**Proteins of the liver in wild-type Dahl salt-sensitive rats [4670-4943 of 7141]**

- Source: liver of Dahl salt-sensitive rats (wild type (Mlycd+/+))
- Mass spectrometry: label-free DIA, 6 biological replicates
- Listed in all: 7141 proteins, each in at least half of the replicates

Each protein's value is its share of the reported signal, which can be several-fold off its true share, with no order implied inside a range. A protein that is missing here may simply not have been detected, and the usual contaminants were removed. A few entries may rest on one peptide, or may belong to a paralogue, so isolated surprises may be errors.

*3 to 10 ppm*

- A0A8I6A4I6
- A0A8I6AA17
- A0A8I6AC50
- A0A8I6GK94
- Aaas
- Aacs
- Abcg2
- Acsm2
- Acyp1
- Adam9
- Adat3
- Add2
- Akap5
- Aldh3b1
- Alg10b
- Alg12
- Alg14
- Alkbh5
- Anapc7
- Ankrd13a
- Ankrd17
- Anp32e
- Ap1s3
- Aplp2
- Arb2a
- Arhgap42
- Arhgap5
- Arid1a
- Ascc1
- Atg2a
- Atp2c1
- B2GUX5
- B2RZA5
- B3DMA5
- B4gat1
- Bloc1s5
- Bltp3a
- Brcc3
- Brix1
- C2cd6
- Cabp2
- Cadm1
- Camk2g
- Card6
- Cav1
- Ccdc6
- Cdc42se1
- Cdk5
- Cdkn2c
- Cep170b
- Chd8
- Chmp6
- Chn2
- Cmtm6
- Cmtr1
- Cops7b
- Cpsf4
- Cptp
- Crbn
- Creb1
- Csnk1g1
- Ctse
- Cyp1a1
- D3ZPE5
- D3ZWS8
- Dbn1
- Dcaf5
- Dgkb
- Dglucy
- Dhrsx
- Dhx36
- Dip2b
- Dlgap4
- Dmap1
- Dmxl1
- Dnajc1
- Dock5
- Dpagt1
- Dyrk1a
- Efna5
- Eif2d
- Elp5
- Eml1
- ENSRNOG00000067894
- Ep300
- Epcam
- Esam
- Evl
- Exosc4
- Ext2
- F13b
- F1M6V8
- F5
- Fcsk
- Fis1
- Fmnl1
- Fra10ac1
- Furin
- Fyttd1
- G3V965
- G4
- Gatc
- Gdap2
- Glmp
- Gmeb2
- Gng12
- Gnl3
- H1f10
- H2aj
- Hk3
- Hnf1b
- Immp1l
- Imp4
- Ing1
- Ints1
- Ints4
- Itpk1
- Jmjd8
- Kcmf1
- Krt20
- Lacc1
- Lig4
- Luc7l3
- Lyrm2
- Lztfl1
- Magi1
- Map6
- Mapk12
- Mapkapk3
- Mblac1
- Mcam
- Mcl1
- Mcm2
- Mcpt10
- Mff
- Mfsd1
- Mfsd8
- Mief1
- Mkrn2
- Morf4l1
- Morf4l2
- Mrfap1
- Mrpl3
- Msr1
- Mta1
- Mx1
- Neo1
- Nfkbib
- Nfyb
- Ngef
- Nkiras2
- Nop16
- Notch2
- Nup188
- Ocrl
- Or4a71
- Otud3
- P80349 (Fuctinin-3)
- Pals1
- Parp11
- Pcid2
- Pdcd2
- Pea15
- Pgap1
- Phf2
- Pigs
- Pih1d1
- Pik3cb
- Pipox
- Pitpnc1
- Plxna4
- Pm20d2
- Pole3
- Polr2h
- Ppp1r11
- Ppp2r2d
- Prg2
- Prkca
- Prkcd
- Prpsap2
- Ptpn9
- Pus10
- Pwp1
- Q2M2S1
- Q5M888 (UPF0415 protein C7orf25 homolog)
- Q6AXM9 (RNA ligase 1)
- Qrich1
- Qtrt1
- Rab12
- Rabl6
- Rasa1
- Rbm6
- Rbm7
- Rcbtb1
- Recql
- Rimoc1
- Rnf123
- Rnf20
- Rpusd4
- Rrs1
- Rtf2
- Sash1
- Scoc
- Sdhaf2
- Selenos
- Serpina10
- Serpina11
- Sh3bp2
- Sh3gl3
- Shroom2
- Sipa1
- Sirpa
- Slc16a7
- Slc17a3
- Slc25a26
- Slc39a4
- Slc4a4
- Smg8
- Sptlc2
- St8sia3
- Stk11
- Stk25
- Stk38l
- Strbp
- Stx16
- Sult1c2al1
- Svip
- Syk
- Synrg
- Tab1
- Tango2
- Tbc1d2
- Tbcel
- Timm10
- Timm22
- Tlcd4
- Tle1
- Tle5
- Tmem115
- Tmem120a
- Tmem192
- Tmem268
- Tmem38b
- Tnpo2
- Toe1
- Tprkb
- Tradd
- Trappc14
- Trip10
- Tsc22d2
- Ttc9c
- Tuba1a
- Tubb1
- Tubgcp3
- Ube2o
- Uqcc2
- Utp18
- Vav1
- Vps41
- Vps50
- Wapl
- Wdr24
- Wdr26
- Wdr43
- Wdr6
- Xpo5
- Xrcc4
- Yod1
- Ythdf2
- Zbtb7a
- Zfp638
- Zfr
- Zfyve1
- Zfyve26